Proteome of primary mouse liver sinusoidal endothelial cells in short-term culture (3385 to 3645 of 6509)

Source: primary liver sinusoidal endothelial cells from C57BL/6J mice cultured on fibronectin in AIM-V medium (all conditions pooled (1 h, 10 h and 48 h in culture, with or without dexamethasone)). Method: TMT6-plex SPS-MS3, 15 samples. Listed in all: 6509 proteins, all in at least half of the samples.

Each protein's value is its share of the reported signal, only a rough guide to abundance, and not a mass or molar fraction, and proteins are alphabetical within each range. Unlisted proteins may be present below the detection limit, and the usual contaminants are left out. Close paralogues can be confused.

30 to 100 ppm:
symbol	description
5730455P16Rik	Protein Njmu-R1
Aacs	Acetoacetyl-CoA synthetase
Aarsd1	Alanyl-tRNA editing protein Aarsd1
Abhd4	(Lyso)-N-acylphosphatidylethanolamine lipase
Acad11	Acyl-CoA dehydrogenase family member 11
Acbd5	Acyl-CoA-binding domain-containing protein 5
Acp5	Tartrate-resistant acid phosphatase type 5
Ado	2-aminoethanethiol dioxygenase
Aif1	Allograft inflammatory factor 1
Ak4	Adenylate kinase 4, mitochondrial
Alad	Delta-aminolevulinic acid dehydratase
Ano10	Anoctamin-10
Anp32b	Acidic leucine-rich nuclear phosphoprotein 32 family member B
Anp32e	Acidic leucine-rich nuclear phosphoprotein 32 family member E
Apoa1	Apolipoprotein A-I
Araf	Serine/threonine-protein kinase A-Raf
Arfgef1	Brefeldin A-inhibited guanine nucleotide-exchange protein 1
Asah2	Neutral ceramidase
Asgr1	Asialoglycoprotein receptor 1
Atg5	Autophagy protein 5
Atp5mg	ATP synthase F(0) complex subunit g, mitochondrial
Bin2	Bridging integrator 2
Bnip1	Vesicle transport protein SEC20
Bptf	Bromodomain PHD finger transcription factor
Brd3	Bromodomain-containing protein 3
C2cd2l	Phospholipid transfer protein C2CD2L
Camk2g	Calcium/calmodulin-dependent protein kinase type II subunit gamma
Casc3	Protein CASC3
Cav2	Caveolin-2
Ccdc124	Coiled-coil domain-containing protein 124
Ccdc50	Coiled-coil domain-containing protein 50
Ccdc6	Coiled-coil domain-containing protein 6
Ccny	Cyclin-Y
Ccs	Copper chaperone for superoxide dismutase
Cda	Cytidine deaminase
Cdc16	Cell division cycle protein 16 homolog
Cdc40	Pre-mRNA-processing factor 17
Cdr2l	Cerebellar degeneration-related protein 2-like
Ces3b	Carboxylesterase 3B
Clcn7	H(+)/Cl(-) exchange transporter 7
Clec14a	C-type lectin domain family 14 member A
Clec1b	C-type lectin domain family 1 member B
Cog5	Conserved oligomeric Golgi complex subunit 5
Cog7	Conserved oligomeric Golgi complex subunit 7
Commd4	COMM domain-containing protein 4
Commd6	COMM domain-containing protein 6
Cpsf4	Cleavage and polyadenylation specificity factor subunit 4
Cstf1	Cleavage stimulation factor subunit 1
Ctbp2	C-terminal-binding protein 2
Cul4a	Cullin-4A
Cuta	Protein CutA
Cwc27	Spliceosome-associated protein CWC27 homolog
Dctn5	Dynactin subunit 5
Dhx29	ATP-dependent RNA helicase DHX29
Dhx30	ATP-dependent RNA helicase DHX30
Dr1	Protein Dr1
Dtd2	D-aminoacyl-tRNA deacylase 2
Ebna1bp2	Probable rRNA-processing protein EBP2
Edc3	Enhancer of mRNA-decapping protein 3
Eif2b1	Translation initiation factor eIF2B subunit alpha
Eif2b4	Translation initiation factor eIF2B subunit delta
Eif4e3	Eukaryotic translation initiation factor 4E type 3
Eif4enif1	Eukaryotic translation initiation factor 4E transporter
Elf1	ETS-related transcription factor Elf-1
Emc2	ER membrane protein complex subunit 2
Emc3	ER membrane protein complex subunit 3
Epdr1	Mammalian ependymin-related protein 1
Exosc3	Exosome complex component RRP40
Exosc7	Exosome complex exonuclease RRP42
Fam98a	Protein FAM98A
Fap	Prolyl endopeptidase FAP
Fbxo6	F-box only protein 6
Fen1	Flap endonuclease 1
Fmo2	Dimethylaniline monooxygenase [N-oxide-forming] 2
Foxk1	Forkhead box protein K1
Gcsh	Glycine cleavage system H protein, mitochondrial
Ggt5	Glutathione hydrolase 5 proenzyme
Gipc3	PDZ domain-containing protein GIPC3
Glrx	Glutaredoxin-1
Glyat	Glycine N-acyltransferase
Gpaa1	GPI-anchor transamidase component GPAA1
Gpx7	Glutathione peroxidase 7
Gsta1/Gsta2	Glutathione S-transferase A1
Gtf2b	Transcription initiation factor IIB
Guk1	Guanylate kinase
H2-M3	Histocompatibility 2, M region locus 3
Heatr5b	HEAT repeat-containing protein 5B
Heph	Hephaestin
Hikeshi	Protein Hikeshi
Hspa14	Heat shock 70 kDa protein 14
Htatip2	Protein HTATIP2
Hvcn1	Voltage-gated hydrogen channel 1
Iap	IgE-binding protein
Ifngr1	Interferon gamma receptor 1
Ipo11	Importin-11
Isca2	Iron-sulfur cluster assembly 2 homolog, mitochondrial
Isy1	Pre-mRNA-splicing factor ISY1 homolog
Junb	Transcription factor JunB
Kyat1	Kynurenine--oxoglutarate transaminase 1
Lactb	Serine beta-lactamase-like protein LACTB, mitochondrial
Lsm7	U6 snRNA-associated Sm-like protein LSm7
Lypla1	Acyl-protein thioesterase 1
Mad1l1	Mitotic spindle assembly checkpoint protein MAD1
Magi1	Membrane-associated guanylate kinase, WW and PDZ domain-containing protein 1
Map4k2	Mitogen-activated protein kinase kinase kinase kinase 2
Mapk7	Mitogen-activated protein kinase 7
Mark3	MAP/microtubule affinity-regulating kinase 3
Mbd1	Methyl-CpG-binding domain protein 1
Mcmbp	Mini-chromosome maintenance complex-binding protein
Meaf6	Chromatin modification-related protein MEAF6
Mecr	Enoyl-[acyl-carrier-protein] reductase, mitochondrial
Mif	Macrophage migration inhibitory factor
Mov10	Putative helicase MOV-10
Mt2	Metallothionein-2
Mta1	Metastasis-associated protein MTA1
Mtmr1	Phosphatidylinositol-3-phosphate phosphatase MTMR1
Myadm	Myeloid-associated differentiation marker
Mycbp2	E3 ubiquitin-protein ligase MYCBP2
Myzap	Myocardial zonula adherens protein
Naaa	N-acylethanolamine-hydrolyzing acid amidase
Ndrg3	Protein NDRG3
Ndufb9	NADH dehydrogenase [ubiquinone] 1 beta subcomplex subunit 9
Nfic	Nuclear factor 1 C-type
Nhp2	H/ACA ribonucleoprotein complex subunit 2
Nkiras2	NF-kappa-B inhibitor-interacting Ras-like protein 2
Nup85	Nuclear pore complex protein Nup85
Odr4	Protein odr-4 homolog
Oga	Protein O-GlcNAcase
P3h1	Prolyl 3-hydroxylase 1
Pah	Phenylalanine-4-hydroxylase
Paip1	Polyadenylate-binding protein-interacting protein 1
Pan3	PAN2-PAN3 deadenylation complex subunit Pan3
Pdxk	Pyridoxal kinase
Phactr4	Phosphatase and actin regulator 4
Phax	Phosphorylated adapter RNA export protein
Pin4	Peptidyl-prolyl cis-trans isomerase NIMA-interacting 4
Pip4k2c	Phosphatidylinositol 5-phosphate 4-kinase type-2 gamma
Pld1	Phospholipase D1
Pld2	Phospholipase D2
Polr2m	Polymerase (RNA) II (DNA directed) polypeptide M
Ppil2	RING-type E3 ubiquitin-protein ligase PPIL2
Ppip5k2	Inositol hexakisphosphate and diphosphoinositol-pentakisphosphate kinase 2
Ppp1cc	Serine/threonine-protein phosphatase PP1-gamma catalytic subunit
Ppp4c	Serine/threonine-protein phosphatase 4 catalytic subunit
Prcc	Papillary Renal Cell carcinoma (Translocation-associated)
Prmt3	Protein arginine N-methyltransferase 3
Rab3d	Ras-related protein Rab-3D
Rapgef1	CRK SH3-binding GNRP
Rbm7	RNA-binding protein 7
Rnf185	E3 ubiquitin-protein ligase RNF185
Rps28	Small ribosomal subunit protein eS28
Rps29	Small ribosomal subunit protein uS14
RtcA	RNA 3'-terminal phosphate cyclase
S100a10	Protein S100-A10
Sec24a	Protein transport protein Sec24A
Sf3a2	Splicing factor 3A subunit 2
Slc16a1	Monocarboxylate transporter 1
Slc17a5	Sialin
Slc33a1	Acetyl-coenzyme A transporter 1
Smarcb1	SWI/SNF-related matrix-associated actin-dependent regulator of chromatin subfamily B member 1
Smg1	Serine/threonine-protein kinase SMG1
Sp3	Transcription factor Sp3
Steep1	STING ER exit protein
Stim2	Stromal interaction molecule 2
Stk39	STE20/SPS1-related proline-alanine-rich protein kinase
Stxbp5	Syntaxin-binding protein 5
Szrd1	SUZ RNA-binding domain-containing
Taf6	Transcription initiation factor TFIID subunit 6
Tasor	Protein TASOR
Tatdn1	Deoxyribonuclease TATDN1
Tgfbr3	Transforming growth factor beta receptor type 3
Thyn1	Thymocyte nuclear protein 1
Tinagl1	Tubulointerstitial nephritis antigen-like
Tiprl	TIP41-like protein
Tmed3	Transmembrane emp24 domain-containing protein 3
Tmlhe	Trimethyllysine dioxygenase, mitochondrial
Tollip	Toll-interacting protein
Top3b	DNA topoisomerase 3-beta-1
Tor1b	Torsin-1B
Tp53bp1	TP53-binding protein 1
Tspan15	Tetraspanin-15
Tspan9	Tetraspanin-9
Tssc4	U5 small nuclear ribonucleoprotein TSSC4
Ubl5	Ubiquitin-like protein 5
Zdhhc5	Palmitoyltransferase ZDHHC5
Zfyve21	Zinc finger FYVE domain-containing protein 21
Zmiz1	Zinc finger MIZ domain-containing protein 1
Zswim8	Zinc finger SWIM domain-containing protein 8

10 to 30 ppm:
gene	name
Acox3	Peroxisomal acyl-coenzyme A oxidase 3
Ag2	Uncharacterized protein C11orf96 homolog
Alox12	Polyunsaturated fatty acid lipoxygenase ALOX12
Arhgap18	Rho GTPase-activating protein 18
Atp2b2	Plasma membrane calcium-transporting ATPase 2
Atp5mk	ATP synthase F(0) complex subunit k, mitochondrial
Camsap2	Calmodulin-regulated spectrin-associated protein 2
Cirbp	Cold-inducible RNA-binding protein
Csnk1d	Casein kinase I isoform delta
Dab2ip	Disabled homolog 2-interacting protein
Dap	Death-associated protein 1
Dipk2a	Divergent protein kinase domain 2A
Eif2b5	Translation initiation factor eIF2B subunit epsilon
Eny2	Transcription and mRNA export factor ENY2
Etv6	Transcription factor ETV6
Exog	Nuclease EXOG, mitochondrial
Fam171a1	Family with sequence similarity 171, member A1
Fes	Tyrosine-protein kinase Fes/Fps
Fhl1	Four and a half LIM domains protein 1
Grb10	Growth factor receptor-bound protein 10
Hpse	Heparanase
Ifi203	Interferon activated gene 203
Impact	Protein IMPACT
Kdsr	3-ketodihydrosphingosine reductase
Kras	GTPase KRas
Ldah	Lipid droplet-associated hydrolase
Lemd3	Inner nuclear membrane protein Man1
Map3k3	Mitogen-activated protein kinase kinase kinase 3
Micu2	Calcium uptake protein 2, mitochondrial
Mospd2	Motile sperm domain-containing protein 2
Mrps10	Small ribosomal subunit protein uS10m
Mrps27	Small ribosomal subunit protein mS27
Msi2	RNA-binding protein Musashi homolog 2
Mtx2	Metaxin-2
Mup20	Major urinary protein 20
Myo9b	Myosin IXb
Naip2	Baculoviral IAP repeat-containing protein 1b
Ncor1	Nuclear receptor corepressor 1
Nfkbia	NF-kappa-B inhibitor alpha
Nfxl1	Nuclear transcription factor, X-box binding-like 1
Nup43	Nucleoporin Nup43
Parp10	Protein mono-ADP-ribosyltransferase PARP10
Patl1	Protein PAT1 homolog 1
Pcdhgc3	Protocadherin gamma-C3
Pdzd8	PDZ domain-containing protein 8
Poglut2	Protein O-glucosyltransferase 2
Pqbp1	Polyglutamine-binding protein 1
Rab33b	Ras-related protein Rab-33B
Rb1cc1	RB1-inducible coiled-coil protein 1
Rer1	Protein RER1
Rfc2	Replication factor C subunit 2
Rmdn1	Regulator of microtubule dynamics protein 1
Rpia	Ribose-5-phosphate isomerase
Rpl14	Large ribosomal subunit protein eL14
Rpl22	Large ribosomal subunit protein eL22
Sirt5	NAD-dependent protein deacylase sirtuin-5, mitochondrial
Slc4a1ap	Solute carrier family 4 (anion exchanger), member 1, adaptor protein
Slc7a5	Large neutral amino acids transporter small subunit 1
Smad2	Mothers against decapentaplegic homolog 2
Srek1	Splicing regulatory glutamine/lysine-rich protein 1
Sumf1	Formylglycine-generating enzyme
Surf4	Surfeit locus protein 4
Taok1	Serine/threonine-protein kinase TAO1
Thnsl2	Threonine synthase-like 2
Tomm20	Mitochondrial import receptor subunit TOM20 homolog
Triap1	TP53-regulated inhibitor of apoptosis 1
Ublcp1	Ubiquitin-like domain-containing CTD phosphatase 1
Vamp5	Vesicle-associated membrane protein 5
Wdr12	Ribosome biogenesis protein WDR12
Wdr33	pre-mRNA 3' end processing protein WDR33
Wwc2	Protein WWC2
Zc3h13	Zinc finger CCCH domain-containing protein 13
Znf512	Zinc finger protein 512